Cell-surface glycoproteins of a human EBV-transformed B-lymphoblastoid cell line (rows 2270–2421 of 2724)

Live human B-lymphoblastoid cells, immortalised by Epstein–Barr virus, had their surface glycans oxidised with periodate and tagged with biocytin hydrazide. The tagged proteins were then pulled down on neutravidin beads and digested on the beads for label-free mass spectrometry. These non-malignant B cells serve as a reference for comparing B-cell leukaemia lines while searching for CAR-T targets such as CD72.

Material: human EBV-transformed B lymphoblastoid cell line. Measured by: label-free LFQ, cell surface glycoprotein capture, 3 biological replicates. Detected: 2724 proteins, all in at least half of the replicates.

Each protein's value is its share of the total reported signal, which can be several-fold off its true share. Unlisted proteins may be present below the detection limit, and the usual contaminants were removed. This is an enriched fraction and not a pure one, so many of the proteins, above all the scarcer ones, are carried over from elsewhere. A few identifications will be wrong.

| Symbol | Protein id | Description | Share (ppm) | Detected in | Known location |
| --- | --- | --- | --- | --- | --- |
| NFXL1 | Q6ZNB6 | NF-X1-type zinc finger protein NFXL1 | 10 | 3/3 | membrane |
| BYSL | Q13895 | Bystin | 10 | 3/3 | cytoplasm and nucleus |
| WDR77 | Q9BQA1 | Methylosome protein WDR77 | 10 | 2/3 | nucleus and cytoplasm |
| LARP4 | Q71RC2 | La-related protein 4 | 10 | 3/3 | cytoplasm and stress granule |
| UTRN | P46939 | Utrophin | 10 | 2/3 | postsynaptic cell membrane and cytoplasm |
| GPR107 | Q5VW38 | Protein GPR107 | 10 | 3/3 | cell membrane and Golgi |
| SLC11A2 | P49281 | Natural resistance-associated macrophage protein 2 | 10 | 3/3 | early endosome membrane and apical cell membrane |
| PSMD7 | P51665 | 26S proteasome non-ATPase regulatory subunit 7 | 10 | 3/3 |  |
| HARS2 | P49590 | Histidine--tRNA ligase, mitochondrial | 10 | 3/3 | mitochondrion |
| WRNIP1 | Q96S55 | ATPase WRNIP1 | 10 | 3/3 | nucleus and cytoplasm |
| DENND4A | Q7Z401 | C-myc promoter-binding protein | 10 | 3/3 | nucleus |
| ATPAF2 | Q8N5M1 | ATP synthase mitochondrial F1 complex assembly factor 2 | 10 | 3/3 | mitochondrion |
| RABL6 | Q3YEC7 | Rab-like protein 6 | 10 | 3/3 | cytoplasm and nucleus |
| DEK | P35659 | Protein DEK | 10 | 2/3 | nucleus |
| TMEM126B | Q8IUX1 | Complex I assembly factor TMEM126B, mitochondrial | 10 | 3/3 | mitochondrion |
| PSMD8 | P48556 | 26S proteasome non-ATPase regulatory subunit 8 | 10 | 3/3 |  |
| MRPL46 | Q9H2W6 | Large ribosomal subunit protein mL46 | 10 | 3/3 | mitochondrion |
| NUP62 | P37198 | Nuclear pore glycoprotein p62 | 10 | 3/3 | nucleus and nuclear pore complex |
| PTPN7 | P35236 | Tyrosine-protein phosphatase non-receptor type 7 | 10 | 2/3 | cytoplasm and cytoskeleton |
| SRSF10 | O75494 | Serine/arginine-rich splicing factor 10 | 10 | 3/3 | nucleus and cytoplasm |
| CAMK2D | Q13557 | Calcium/calmodulin-dependent protein kinase type II subunit delta | 10 | 3/3 | cell membrane and sarcolemma |
| MARCKSL1 | P49006 | MARCKS-related protein | 10 | 3/3 | cytoplasm and cytoskeleton |
| ZRANB2 | O95218 | Zinc finger Ran-binding domain-containing protein 2 | 10 | 3/3 | nucleus |
| THAP11 | Q96EK4 | THAP domain-containing protein 11 | 10 | 3/3 | nucleus and cytoplasm |
| PHF5A | Q7RTV0 | PHD finger-like domain-containing protein 5A | 10 | 3/3 | nucleus |
| YIPF3 | Q9GZM5 | Protein YIPF3 | 10 | 2/3 | cell membrane and cytoplasm |
| FAM171A2 | A8MVW0 | Protein FAM171A2 | 9.9 | 3/3 | membrane |
| PWP2 | Q15269 | Periodic tryptophan protein 2 homolog | 9.9 | 3/3 | nucleus and nucleolus |
| OSGEP | Q9NPF4 | tRNA N6-adenosine threonylcarbamoyltransferase | 9.9 | 3/3 | cytoplasm and nucleus |
| MRPL30 | Q8TCC3 | Large ribosomal subunit protein uL30m | 9.8 | 3/3 | mitochondrion |
| SLCO4A1 | Q96BD0 | Solute carrier organic anion transporter family member 4A1 | 9.8 | 3/3 | cell membrane |
| BIRC6 | Q9NR09 | Dual E2 ubiquitin-conjugating enzyme/E3 ubiquitin-protein ligase BIRC6 | 9.8 | 3/3 | Golgi and endosome |
| RCC1 | P18754 | Regulator of chromosome condensation | 9.8 | 3/3 | nucleus and chromosome |
| CBX6 | O95503 | Chromobox protein homolog 6 | 9.7 | 3/3 | nucleus and chromosome |
| LAT2 | Q9GZY6 | Linker for activation of T-cells family member 2 | 9.7 | 2/3 | cell membrane |
| ST13/ST13P4/ST13P5 | P50502 | Hsc70-interacting protein | 9.7 | 2/3 | cytoplasm |
| CDK9 | P50750 | Cyclin-dependent kinase 9 | 9.7 | 3/3 | nucleus and cytoplasm |
| WASF2 | Q9Y6W5 | Actin-binding protein WASF2 | 9.7 | 3/3 | cytoplasm and cytoskeleton |
| KEAP1 | Q14145 | Kelch-like ECH-associated protein 1 | 9.7 | 3/3 | cytoplasm and nucleus |
| TMEM186 | Q96B77 | Transmembrane protein 186 | 9.6 | 3/3 | mitochondrion |
| ANKRD28 | O15084 | Serine/threonine-protein phosphatase 6 regulatory ankyrin repeat subunit A | 9.6 | 2/3 | nucleus and nucleoplasm |
| NEK6 | Q9HC98 | Serine/threonine-protein kinase Nek6 | 9.6 | 2/3 | cytoplasm and nucleus |
| ECSIT | Q9BQ95 | Evolutionarily conserved signaling intermediate in Toll pathway, mitochondrial | 9.5 | 3/3 | cytoplasm and nucleus |
| PPM1F | P49593 | Protein phosphatase 1F | 9.5 | 2/3 |  |
| PLS3 | P13797 | Plastin-3 | 9.5 | 3/3 | cytoplasm |
| SGPP1 | Q9BX95 | Sphingosine-1-phosphate phosphatase 1 | 9.5 | 3/3 | endoplasmic reticulum and cell membrane |
| PGAP6 | Q9HCN3 | Post-GPI attachment to proteins factor 6 | 9.5 | 3/3 | cell membrane and lysosome |
| ZNF638 | Q14966 | Zinc finger protein 638 | 9.3 | 3/3 | nucleus |
| MARCHF5 | Q9NX47 | E3 ubiquitin-protein ligase MARCHF5 | 9.3 | 3/3 | mitochondrion and endoplasmic reticulum |
| VRK1 | Q99986 | Serine/threonine-protein kinase VRK1 | 9.3 | 3/3 | nucleus and cytoplasm |
| GADD45GIP1 | Q8TAE8 | Large ribosomal subunit protein mL64 | 9.3 | 3/3 | mitochondrion and nucleus |
| HSDL1 | Q3SXM5 | Inactive hydroxysteroid dehydrogenase-like protein 1 | 9.3 | 3/3 | mitochondrion |
| CHD7 | Q9P2D1 | Chromodomain-helicase-DNA-binding protein 7 | 9.3 | 3/3 | nucleus and nucleolus |
| SRPK1 | Q96SB4 | SRSF protein kinase 1 | 9.3 | 3/3 | cytoplasm and nucleus |
| STXBP3 | O00186 | Syntaxin-binding protein 3 | 9.3 | 3/3 | cytoplasm and cytosol |
| AASS | Q9UDR5 | Alpha-aminoadipic semialdehyde synthase, mitochondrial | 9.3 | 2/3 | mitochondrion |
| MFSD6 | Q6ZSS7 | Major facilitator superfamily domain-containing protein 6 | 9.3 | 3/3 | membrane |
| COMMD3 | Q9UBI1 | COMM domain-containing protein 3 | 9.2 | 2/3 | cytoplasm and nucleus |
| NR3C1 | P04150 | Glucocorticoid receptor | 9.1 | 3/3 | cytoplasm and nucleus |
| RHEB | Q15382 | GTP-binding protein Rheb | 9 | 3/3 | endomembrane system and lysosome |
| UNC13D | Q70J99 | Protein unc-13 homolog D | 9 | 2/3 | cytoplasm and membrane |
| RIOK2 | Q9BVS4 | Serine/threonine-protein kinase RIO2 | 9 | 2/3 | cytoplasm |
| PRPF38B | Q5VTL8 | Pre-mRNA-splicing factor 38B | 9 | 3/3 | nucleus |
| ANAPC1 | Q9H1A4 | Anaphase-promoting complex subunit 1 | 8.9 | 3/3 |  |
| ASS1 | P00966 | Argininosuccinate synthase | 8.9 | 3/3 | cytoplasm and cytosol |
| ALG10B/ALG10 | Q5I7T1 | Dol-P-Glc:Glc(2)Man(9)GlcNAc(2)-PP-Dol alpha-1,2-glucosyltransferase | 8.9 | 2/3 | endoplasmic reticulum |
| NSUN5 | Q96P11 | 28S rRNA (cytosine-C(5))-methyltransferase | 8.9 | 3/3 | nucleus and nucleolus |
| ERBIN | Q96RT1 | Erbin | 8.9 | 3/3 | cell junction and hemidesmosome |
| CIRBP | Q14011 | Cold-inducible RNA-binding protein | 8.9 | 3/3 | nucleus and nucleoplasm |
| METTL15 | A6NJ78 | 12S rRNA N(4)-cytidine methyltransferase METTL15 | 8.9 | 3/3 | mitochondrion |
| CHMP4B | Q9H444 | Charged multivesicular body protein 4b | 8.9 | 3/3 | cytoplasm and cytosol |
| TARBP1 | Q13395 | tRNA (guanosine(18)-2'-O)-methyltransferase TARBP1 | 8.9 | 3/3 |  |
| MTFP1 | Q9UDX5 | Mitochondrial fission process protein 1 | 8.8 | 3/3 | mitochondrion |
| ST3GAL1 | Q11201 | CMP-N-acetylneuraminate-beta-galactosamide-alpha-2,3-sialyltransferase 1 | 8.8 | 3/3 | Golgi and secreted |
| DYNC1LI1 | Q9Y6G9 | Cytoplasmic dynein 1 light intermediate chain 1 | 8.8 | 3/3 | cytoplasm and chromosome |
| ATXN2 | Q99700 | Ataxin-2 | 8.8 | 3/3 | cytoplasm |
| ORC5 | O43913 | Origin recognition complex subunit 5 | 8.8 | 3/3 | nucleus and chromosome |
| IL17RA | Q96F46 | Interleukin-17 receptor A | 8.8 | 3/3 | cell membrane and secreted |
| NOL10 | Q9BSC4 | Nucleolar protein 10 | 8.8 | 3/3 | nucleus and nucleolus |
| BAZ2A | Q9UIF9 | Bromodomain adjacent to zinc finger domain protein 2A | 8.8 | 3/3 | nucleus and nucleolus |
| GNG2 | P59768 | Guanine nucleotide-binding protein G(I)/G(S)/G(O) subunit gamma-2 | 8.8 | 3/3 | cell membrane |
| ZNF280C | Q8ND82 | Zinc finger protein 280C | 8.8 | 3/3 | nucleus |
| RCSD1 | Q6JBY9 | CapZ-interacting protein | 8.7 | 2/3 |  |
| DEF6 | Q9H4E7 | Differentially expressed in FDCP 6 homolog | 8.7 | 3/3 | cytoplasm and cell membrane |
| RAE1 | P78406 | mRNA export factor RAE1 | 8.7 | 2/3 | cytoplasm and nucleus |
| CHD2 | O14647 | Chromodomain-helicase-DNA-binding protein 2 | 8.7 | 3/3 | nucleus |
| UBASH3B | Q8TF42 | Ubiquitin-associated and SH3 domain-containing protein B | 8.7 | 2/3 | cytoplasm and nucleus |
| OGA | O60502 | Protein O-GlcNAcase | 8.6 | 3/3 | nucleus and cytoplasm |
| TK1 | P04183 | Thymidine kinase, cytosolic | 8.6 | 3/3 | cytoplasm |
| NDUFA7 | O95182 | NADH dehydrogenase [ubiquinone] 1 alpha subcomplex subunit 7 | 8.6 | 3/3 | mitochondrion |
| NMD3 | Q96D46 | 60S ribosomal export protein NMD3 | 8.6 | 2/3 | cytoplasm and nucleus |
| ANAPC7 | Q9UJX3 | Anaphase-promoting complex subunit 7 | 8.6 | 3/3 | cytoplasm and cytoskeleton |
| NXF1 | Q9UBU9 | Nuclear RNA export factor 1 | 8.6 | 3/3 | nucleus and nucleoplasm |
| BRD2 | P25440 | Bromodomain-containing protein 2 | 8.5 | 3/3 | nucleus and chromosome |
| INTS4 | Q96HW7 | Integrator complex subunit 4 | 8.5 | 3/3 | nucleus and cytoplasm |
| LSS | P48449 | Lanosterol synthase | 8.5 | 3/3 | endoplasmic reticulum |
| SERINC5 | Q86VE9 | Serine incorporator 5 | 8.5 | 2/3 | cell membrane and cytoplasm |
| PPP4R3A | Q6IN85 | Serine/threonine-protein phosphatase 4 regulatory subunit 3A | 8.4 | 3/3 | cytoplasm and cytoskeleton |
| USP24 | Q9UPU5 | Ubiquitin carboxyl-terminal hydrolase 24 | 8.4 | 2/3 |  |
| PCYOX1 | Q9UHG3 | Prenylcysteine oxidase 1 | 8.4 | 2/3 | lysosome |
| HSD17B11 | Q8NBQ5 | Estradiol 17-beta-dehydrogenase 11 | 8.4 | 3/3 | endoplasmic reticulum and lipid droplet |
| SEC24A | O95486 | Protein transport protein Sec24A | 8.3 | 3/3 | cytoplasmic vesicle and copii-coated vesicle membrane |
| HBS1L | Q9Y450 | HBS1-like protein | 8.3 | 2/3 | cytoplasm |
| RPS6KA3 | P51812 | Ribosomal protein S6 kinase alpha-3 | 8.3 | 3/3 | nucleus and cytoplasm |
| SCO2 | O43819 | Protein SCO2 homolog, mitochondrial | 8.2 | 3/3 | mitochondrion |
| WNK1 | Q9H4A3 | Serine/threonine-protein kinase WNK1 | 8.2 | 3/3 | cytoplasm and nucleus |
| MAN2A1 | Q16706 | Alpha-mannosidase 2 | 8.2 | 3/3 | Golgi |
| ELP3 | Q9H9T3 | Elongator complex protein 3 | 8.2 | 3/3 | cytoplasm and nucleus |
| PGM3 | O95394 | Phosphoacetylglucosamine mutase | 8.2 | 3/3 |  |
| MRPS26 | Q9BYN8 | Small ribosomal subunit protein mS26 | 8.2 | 3/3 | mitochondrion |
| DNAJC7 | Q99615 | DnaJ homolog subfamily C member 7 | 8.2 | 3/3 | cytoplasm and nucleus |
| KIF2C | Q99661 | Kinesin-like protein KIF2C | 8.2 | 2/3 | cytoplasm and cytoskeleton |
| ARL6IP1 | Q15041 | ADP-ribosylation factor-like protein 6-interacting protein 1 | 8.2 | 2/3 | endomembrane system and endoplasmic reticulum |
| VPS13A | Q96RL7 | Intermembrane lipid transfer protein VPS13A | 8.2 | 3/3 | mitochondrion and endoplasmic reticulum |
| RNGTT | O60942 | mRNA-capping enzyme | 8.1 | 3/3 | nucleus |
| RELT | Q969Z4 | Tumor necrosis factor receptor superfamily member 19L | 8.1 | 3/3 | cell membrane and cytoplasm |
| FKBP4 | Q02790 | Peptidyl-prolyl cis-trans isomerase FKBP4 | 8.1 | 2/3 | cytoplasm and cytosol |
| PREB | Q9HCU5 | Guanine nucleotide-exchange factor SEC12 | 8.1 | 3/3 | endoplasmic reticulum and nucleus |
| CMPK1 | P30085 | UMP-CMP kinase | 8.1 | 2/3 | nucleus and cytoplasm |
| POGLUT1 | Q8NBL1 | Protein O-glucosyltransferase 1 | 8 | 2/3 | endoplasmic reticulum |
| NSD2 | O96028 | Histone-lysine N-methyltransferase NSD2 | 8 | 3/3 | nucleus and chromosome |
| PRRC2C | Q9Y520 | Protein PRRC2C | 8 | 3/3 | cytoplasm and stress granule |
| LMO7 | Q8WWI1 | LIM domain only protein 7 | 8 | 3/3 |  |
| DIDO1 | Q9BTC0 | Death-inducer obliterator 1 | 8 | 3/3 | cytoplasm and nucleus |
| LRCH4 | O75427 | Leucine-rich repeat and calponin homology domain-containing protein 4 | 8 | 2/3 | cell membrane |
| EXOC6 | Q8TAG9 | Exocyst complex component 6 | 8 | 3/3 | cytoplasm and perinuclear region |
| ITCH | Q96J02 | E3 ubiquitin-protein ligase Itchy homolog | 7.9 | 3/3 | cell membrane and cytoplasm |
| MMUT | P22033 | Methylmalonyl-CoA mutase, mitochondrial | 7.9 | 2/3 | mitochondrion and cytoplasm |
| CHORDC1 | Q9UHD1 | Cysteine and histidine-rich domain-containing protein 1 | 7.9 | 3/3 |  |
| RHOF | Q9HBH0 | Rho-related GTP-binding protein RhoF | 7.9 | 2/3 | cell membrane and cytoplasm |
| ZZEF1 | O43149 | Zinc finger ZZ-type and EF-hand domain-containing protein 1 | 7.9 | 2/3 |  |
| HSD17B7 | P56937 | 3-keto-steroid reductase/17-beta-hydroxysteroid dehydrogenase 7 | 7.8 | 2/3 | endoplasmic reticulum |
| TAF15 | Q92804 | TATA-binding protein-associated factor 2N | 7.8 | 3/3 | nucleus and cytoplasm |
| YTHDF1 | Q9BYJ9 | YTH domain-containing family protein 1 | 7.8 | 3/3 | cytoplasm and p-body |
| TOLLIP | Q9H0E2 | Toll-interacting protein | 7.8 | 3/3 | cytoplasm and endosome |
| MED1 | Q15648 | Mediator of RNA polymerase II transcription subunit 1 | 7.8 | 3/3 | nucleus |
| C2CD5 | Q86YS7 | C2 domain-containing protein 5 | 7.7 | 3/3 | cytoplasmic vesicle membrane and cytoplasm |
| ZNF146 | Q15072 | Zinc finger protein OZF | 7.7 | 3/3 | nucleus |
| ARFGEF2 | Q9Y6D5 | Brefeldin A-inhibited guanine nucleotide-exchange protein 2 | 7.7 | 3/3 | cytoplasm and membrane |
| PXDN | Q92626 | Peroxidasin homolog | 7.7 | 2/3 | secreted and extracellular space |
| VEZF1 | Q14119 | Vascular endothelial zinc finger 1 | 7.7 | 3/3 | nucleus |
| EHMT2 | Q96KQ7 | Histone-lysine N-methyltransferase EHMT2 | 7.7 | 3/3 | nucleus and chromosome |
| ORC4 | O43929 | Origin recognition complex subunit 4 | 7.7 | 3/3 | nucleus |
| MARK2 | Q7KZI7 | Serine/threonine-protein kinase MARK2 | 7.7 | 3/3 | cell membrane and cytoplasm |
| RBM12 | Q9NTZ6 | RNA-binding protein 12 | 7.6 | 3/3 | nucleus |
| MSMO1 | Q15800 | Methylsterol monooxygenase 1 | 7.6 | 3/3 | endoplasmic reticulum |
| CALM1 | P62158 | Calmodulin | 7.6 | 2/3 |  |
| SARS2 | Q9NP81 | Serine--tRNA ligase, mitochondrial | 7.6 | 2/3 | mitochondrion |
| SERINC1 | Q9NRX5 | Serine incorporator 1 | 7.6 | 3/3 | endoplasmic reticulum |
| VASP | P50552 | Vasodilator-stimulated phosphoprotein | 7.6 | 3/3 | cytoplasm and cytoskeleton |
| TMEM87B | Q96K49 | Transmembrane protein 87B | 7.6 | 3/3 | Golgi |
| LPAR2 | Q9HBW0 | Lysophosphatidic acid receptor 2 | 7.6 | 3/3 | cell surface and cell membrane |